== Carbonyl reductase 1 (A0ABI8AGE4) in Felis catus ==

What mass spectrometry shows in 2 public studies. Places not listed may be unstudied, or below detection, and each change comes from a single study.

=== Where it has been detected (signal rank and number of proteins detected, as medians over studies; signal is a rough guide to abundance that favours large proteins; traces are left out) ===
- renal medulla; no. 470 of 2400 (1 study)
- brain; no. 420 of 1300 (1 study)
- renal cortex; no. 690 of 2600 (1 study)